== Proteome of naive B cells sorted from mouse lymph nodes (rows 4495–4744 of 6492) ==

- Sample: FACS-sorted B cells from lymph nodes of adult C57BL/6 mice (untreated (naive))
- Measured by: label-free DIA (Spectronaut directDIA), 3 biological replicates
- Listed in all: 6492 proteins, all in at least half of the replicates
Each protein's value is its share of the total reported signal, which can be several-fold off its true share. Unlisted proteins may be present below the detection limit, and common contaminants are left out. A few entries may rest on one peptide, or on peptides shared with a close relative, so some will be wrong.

gene,name,share (ppm)
Zfp36l1,mRNA decay activator protein ZFP36L1,5.9
Mrpl3,Large ribosomal subunit protein uL3m,5.9
Dnaaf5,Dynein axonemal assembly factor 5,5.9
Pbxip1,Pre-B-cell leukemia transcription factor-interacting protein 1,5.9
Krtcap2,Dolichyl-diphosphooligosaccharide--protein glycosyltransferase subunit KCP2,5.8
Cox16,"Cytochrome c oxidase assembly protein COX16 homolog, mitochondrial",5.8
Pctp,Phosphatidylcholine transfer protein,5.8
Scamp4,Secretory carrier-associated membrane protein 4,5.8
Alg10b,"Dol-P-Glc:Glc(2)Man(9)GlcNAc(2)-PP-Dol alpha-1,2-glucosyltransferase",5.8
Ankrd17,Ankyrin repeat domain-containing protein 17,5.8
Ecd,Protein ecdysoneless homolog,5.8
Dapk3,Death-associated protein kinase 3,5.8
Polr3f,DNA-directed RNA polymerase III subunit RPC6,5.8
Tomm7,Mitochondrial import receptor subunit TOM7 homolog,5.8
Wdfy2,WD repeat and FYVE domain-containing protein 2,5.8
E2f4,Transcription factor E2F4,5.8
Nfx1,Transcriptional repressor NF-X1,5.8
Ndufaf1,"Complex I intermediate-associated protein 30, mitochondrial",5.8
Tomm22,Mitochondrial import receptor subunit TOM22 homolog,5.8
Stard3,StAR-related lipid transfer protein 3,5.8
Igkv9-120,Immunoglobulin kappa chain variable 9-120,5.8
Myl11,Myosin regulatory light chain 11,5.8
Mettl2,tRNA N(3)-cytidine methyltransferase METTL2,5.8
Mfn1,Mitofusin-1,5.8
Nsa2,Ribosome biogenesis protein NSA2 homolog,5.8
Dap,Death-associated protein 1,5.8
Inf2,Inverted formin-2,5.8
P10404,MLV-related proviral Env polyprotein,5.7
Pias2,E3 SUMO-protein ligase PIAS2,5.7
Stx18,Syntaxin-18,5.7
Rb1,Retinoblastoma-associated protein,5.7
Tgfbr2,TGF-beta receptor type-2,5.7
Haus4,HAUS augmin-like complex subunit 4,5.7
Padi2,Protein-arginine deiminase type-2,5.7
Kpna2,Importin subunit alpha-1,5.7
Yif1b,Protein YIF1B,5.7
Rab24,Ras-related protein Rab-24,5.7
Ing3,Inhibitor of growth protein 3,5.7
Fbxl20,F-box/LRR-repeat protein 20,5.7
Znf263,Zinc finger protein 263,5.7
Numb,Protein numb homolog,5.7
Uap1,UDP-N-acetylhexosamine pyrophosphorylase,5.7
Asf1a,Histone chaperone ASF1A,5.7
Pitpnc1,Cytoplasmic phosphatidylinositol transfer protein 1,5.7
Alg11,"GDP-Man:Man(3)GlcNAc(2)-PP-Dol alpha-1,2-mannosyltransferase",5.7
Cdk17,Cyclin-dependent kinase 17,5.7
Selenos,Selenoprotein S,5.6
Baz2b,Bromodomain adjacent to zinc finger domain protein 2B,5.6
Rnf121,E3 ubiquitin ligase Rnf121,5.6
Pdcl,Phosducin-like protein,5.6
Fam91a1,Protein FAM91A1,5.6
Carhsp1,Calcium-regulated heat stable protein 1,5.6
Afg2b,ATPase family gene 2 protein homolog B,5.6
Znf24,Zinc finger protein 24,5.6
Ugdh,UDP-glucose 6-dehydrogenase,5.6
Lnpk,Endoplasmic reticulum junction formation protein lunapark,5.6
Cog8,Conserved oligomeric Golgi complex subunit 8,5.6
Pex3,Peroxisomal biogenesis factor 3,5.6
Fra10ac1,Protein FRA10AC1 homolog,5.6
Slc7a6os,Probable RNA polymerase II nuclear localization protein SLC7A6OS,5.6
Ireb2,Iron-responsive element-binding protein 2,5.6
Ppp3cc,Serine/threonine-protein phosphatase 2B catalytic subunit gamma isoform,5.6
Eri1,3'-5' exoribonuclease 1,5.6
Zc3h12a,Endoribonuclease ZC3H12A,5.6
Xaf1,XIAP-associated factor 1,5.6
Ccny,Cyclin-Y,5.6
Trim30a,Tripartite motif-containing protein 30A,5.6
Msl1,Male-specific lethal 1 homolog,5.6
Phax,Phosphorylated adapter RNA export protein,5.6
Znf346,Zinc finger protein 346,5.6
Usp34,Ubiquitin carboxyl-terminal hydrolase 34,5.5
Rnf25,E3 ubiquitin-protein ligase RNF25,5.5
Tomm20,Mitochondrial import receptor subunit TOM20 homolog,5.5
Bloc1s3,Biogenesis of lysosome-related organelles complex 1 subunit 3,5.5
Pnpla7,Patatin-like phospholipase domain-containing protein 7,5.5
Guf1,"Translation factor Guf1, mitochondrial",5.5
Tmbim6,Bax inhibitor 1,5.5
Rabgap1l,Rab GTPase-activating protein 1-like,5.5
Orc4,Origin recognition complex subunit 4,5.5
Znf687,Zinc finger protein 687,5.5
Ezh2,Histone-lysine N-methyltransferase EZH2,5.5
Ferry3,FERRY endosomal RAB5 effector complex subunit 3,5.5
Stau1,Double-stranded RNA-binding protein Staufen homolog 1,5.5
Commd7,COMM domain-containing protein 7,5.5
Dynlrb1,Dynein light chain roadblock-type 1,5.5
Gps2,G protein pathway suppressor 2,5.5
Rnf126,E3 ubiquitin-protein ligase RNF126,5.5
Tcf20,Transcription factor 20,5.5
Mafk,Transcription factor MafK,5.5
Prmt9,Protein arginine N-methyltransferase 9,5.5
Pgs1,"CDP-diacylglycerol--glycerol-3-phosphate 3-phosphatidyltransferase, mitochondrial",5.4
Txlng,Gamma-taxilin,5.4
Ccnt2,Cyclin-T2,5.4
Mtmr14,"Phosphatidylinositol-3,5-bisphosphate 3-phosphatase MTMR14",5.4
Pc,"Pyruvate carboxylase, mitochondrial",5.4
Dph7,Diphthine methyltransferase,5.4
Bsdc1,BSD domain-containing protein 1,5.4
Trit1,tRNA dimethylallyltransferase,5.4
Telo2,Telomere length regulation protein TEL2 homolog,5.4
Ccdc6,Coiled-coil domain-containing protein 6,5.4
Iqgap2,Ras GTPase-activating-like protein IQGAP2,5.4
Msantd2,Myb/SANT-like DNA-binding domain-containing protein 2,5.4
Ogfod1,Prolyl 3-hydroxylase OGFOD1,5.4
Ralgapa1,Ral GTPase-activating protein subunit alpha-1,5.4
Hmgxb4,Q80HMG box domain containing 4,5.4
Dnase2,Deoxyribonuclease-2-alpha,5.4
Mindy2,Ubiquitin carboxyl-terminal hydrolase MINDY-2,5.4
Fam169b,Protein FAM169B,5.4
Tbc1d22a,TBC1 domain family member 22A,5.4
Cnrip1,CB1 cannabinoid receptor-interacting protein 1,5.4
Serf2,Small EDRK-rich factor 2,5.4
Samsn1,SAM domain-containing protein SAMSN-1,5.4
Mrfap1,MORF4 family-associated protein 1,5.3
Rap2b,Ras-related protein Rap-2b,5.3
Tinf2,TERF1-interacting nuclear factor 2,5.3
Nudt14,Uridine diphosphate glucose pyrophosphatase NUDT14,5.3
Tatdn1,Deoxyribonuclease TATDN1,5.3
Triobp,TRIO and F-actin-binding protein,5.3
Zfand6,AN1-type zinc finger protein 6,5.3
Dpp7,Dipeptidyl peptidase 2,5.3
Jagn1,Protein jagunal homolog 1,5.3
Cfap36,Cilia- and flagella-associated protein 36,5.3
Atl2,Atlastin-2,5.3
Ahdc1,Transcription factor Gibbin,5.3
Hmces,Abasic site processing protein HMCES,5.3
Ankzf1,tRNA endonuclease ANKZF1,5.3
Emc10,ER membrane protein complex subunit 10,5.3
Map2k7,Dual specificity mitogen-activated protein kinase kinase 7,5.3
Gtf2h2,General transcription factor IIH subunit 2,5.3
Ndufaf6,"NADH dehydrogenase (ubiquinone) complex I, assembly factor 6",5.3
Mga,MAX gene-associated protein,5.2
Adcy7,Adenylate cyclase type 7,5.2
Rpusd4,"Pseudouridylate synthase RPUSD4, mitochondrial",5.2
Kdm6a,Lysine-specific demethylase 6A,5.2
Rdh13,Retinol dehydrogenase 13,5.2
Dnm3,Dynamin-3,5.2
Tle4,Transducin-like enhancer protein 4,5.2
Tmem165,Putative divalent cation/proton antiporter TMEM165,5.2
Crebrf,CREB3 regulatory factor,5.2
Rybp,RING1 and YY1-binding protein,5.2
Tgfbrap1,Transforming growth factor-beta receptor-associated protein 1,5.2
Osbpl2,Oxysterol-binding protein-related protein 2,5.2
Dhx33,ATP-dependent RNA helicase DHX33,5.2
Psmb5,Proteasome subunit beta type-5,5.2
Mprip,Myosin phosphatase Rho-interacting protein,5.2
Arid3b,AT-rich interactive domain-containing protein 3B,5.2
Dhps,Deoxyhypusine synthase,5.2
Thbs4,Thrombospondin-4,5.2
Sigirr,Single Ig IL-1-related receptor,5.2
Ercc1,DNA excision repair protein ERCC-1,5.2
Hps6,BLOC-2 complex member HPS6,5.2
Dnajc19,Mitochondrial import inner membrane translocase subunit TIM14,5.2
Slfn2,Schlafen family member 2,5.2
Ctdsp1,Carboxy-terminal domain RNA polymerase II polypeptide A small phosphatase 1,5.2
Cdyl,Chromodomain Y-like protein,5.2
Med15,Mediator of RNA polymerase II transcription subunit 15,5.1
Mrps11,Small ribosomal subunit protein uS11m,5.1
Rpp25l,Ribonuclease P protein subunit p25-like protein,5.1
Mrpl50,Large ribosomal subunit protein mL50,5.1
Lrrc20,Leucine-rich repeat-containing protein 20,5.1
Lcmt1,A2Leucine carboxyl methyltransferase 1,5.1
Ctu1,Cytoplasmic tRNA 2-thiolation protein 1,5.1
Txndc9,Thioredoxin domain-containing protein 9,5.1
Clcn7,H(+)/Cl(-) exchange transporter 7,5.1
Mad2l1bp,MAD2L1-binding protein,5.1
Tigd2,Tigger transposable element-derived protein 2,5.1
Mrm1,"rRNA methyltransferase 1, mitochondrial",5.1
Gpr183,G-protein coupled receptor 183,5.1
Terf1,Telomeric repeat-binding factor 1,5.1
Galnt2,Polypeptide N-acetylgalactosaminyltransferase 2,5.1
Tent2,Poly(A) RNA polymerase GLD2,5.1
Kyat1,Kynurenine--oxoglutarate transaminase 1,5.1
Zbtb40,Q571MKIAA0478 protein,5.1
Smpd2,Sphingomyelin phosphodiesterase 2,5.1
Txn2,"Thioredoxin, mitochondrial",5.1
Fastkd2,"FAST kinase domain-containing protein 2, mitochondrial",5.1
Mllt1,Q8Leukemia-associated protein MLLT1,5.1
Anks1a,Ankyrin repeat and SAM domain-containing protein 1A,5.1
Ofd1,Centriole and centriolar satellite protein OFD1,5.1
Lipa,Lysosomal acid lipase/cholesteryl ester hydrolase,5.1
Golga4,Golgin subfamily A member 4,5.1
Tada1,Transcriptional adapter 1,5.1
Mt-Cyb,Cytochrome b,5.1
Bckdhb,"2-oxoisovalerate dehydrogenase subunit beta, mitochondrial",5
Yipf4,Protein YIPF4,5
Mvd,Diphosphomevalonate decarboxylase,5
Vkorc1,Vitamin K epoxide reductase complex subunit 1,5
Usp38,Ubiquitin carboxyl-terminal hydrolase 38,5
Mlh1,DNA mismatch repair protein Mlh1,5
Bud13,BUD13 homolog,5
Rab29,Ras-related protein Rab-7L1,5
Psmg4,Proteasome assembly chaperone 4,5
Orc5,Origin recognition complex subunit 5,5
C2cd5,C2 domain-containing protein 5,5
Wdhd1,WD repeat and HMG-box DNA-binding protein 1,5
Jmjd6,Bifunctional arginine demethylase and lysyl-hydroxylase JMJD6,5
Dennd2d,DENN domain-containing protein 2D,5
Uri1,Unconventional prefoldin RPB5 interactor,5
Sirt6,NAD-dependent protein deacylase sirtuin-6,5
Dusp12,Dual specificity protein phosphatase 12,5
Tjap1,Tight junction-associated protein 1,5
Tmem192,Transmembrane protein 192,5
Tbc1d10b,TBC1 domain family member 10B,5
Zfand2b,AN1-type zinc finger protein 2B,4.9
Mrtfb,Myocardin-related transcription factor B,4.9
Mlf2,Myeloid leukemia factor 2,4.9
Mtg1,Mitochondrial ribosome-associated GTPase 1,4.9
Abcd3,ATP-binding cassette sub-family D member 3,4.9
Dvl2,Segment polarity protein dishevelled homolog DVL-2,4.9
Coq3,"Ubiquinone biosynthesis O-methyltransferase, mitochondrial",4.9
Zmiz2,Zinc finger MIZ domain-containing protein 2,4.9
Hmgn3,High mobility group nucleosome-binding domain-containing protein 3,4.9
Cep152,Centrosomal protein of 152 kDa,4.9
Atp11b,Phospholipid-transporting ATPase IF,4.9
Usp11,Ubiquitin carboxyl-terminal hydrolase 11,4.9
Cdan1,Codanin-1,4.9
Rad17,Cell cycle checkpoint protein RAD17,4.9
Gimap6,GTPase IMAP family member 6,4.8
Tex30,Testis-expressed protein 30,4.8
Zer1,Protein zer-1 homolog,4.8
Gramd4,GRAM domain-containing protein 4,4.8
Gaa,Lysosomal alpha-glucosidase,4.8
Hgsnat,Heparan-alpha-glucosaminide N-acetyltransferase,4.8
Phactr4,Phosphatase and actin regulator 4,4.8
Epc2,Enhancer of polycomb homolog 2,4.8
Ap1s2,AP-1 complex subunit sigma-2,4.8
Gpat3,Glycerol-3-phosphate acyltransferase 3,4.8
Ing5,Inhibitor of growth protein 5,4.8
Arhgef11,E9Q0Rho guanine nucleotide exchange factor (GEF) 11,4.8
Capn7,Calpain-7,4.8
Rhbdf2,Inactive rhomboid protein 2,4.8
Ccnh,Cyclin-H,4.8
Nadsyn1,Glutamine-dependent NAD(+) synthetase,4.8
Taf3,Transcription initiation factor TFIID subunit 3,4.7
Etv3,ETS translocation variant 3,4.7
Elp4,Elongator complex protein 4,4.7
Alcam,CD166 antigen,4.7
Sinhcaf,SIN3-HDAC complex-associated factor,4.7
Gba1,Lysosomal acid glucosylceramidase,4.7
Mgst3,"Glutathione S-transferase 3, mitochondrial",4.7
Pik3ca,"Phosphatidylinositol 4,5-bisphosphate 3-kinase catalytic subunit alpha isoform",4.7
Mrps17,Small ribosomal subunit protein uS17m,4.7
Slc2a1,"Solute carrier family 2, facilitated glucose transporter member 1",4.7
Eef1akmt2,EEF1A lysine methyltransferase 2,4.7
H1-6,Histone H1t,4.7
Birc2,Baculoviral IAP repeat-containing protein 2,4.7
Lmf1,Lipase maturation factor 1,4.7
Spn,Leukosialin,4.7
Mars2,"Methionine--tRNA ligase, mitochondrial",4.7
Adissp,Adipose-secreted signaling protein,4.7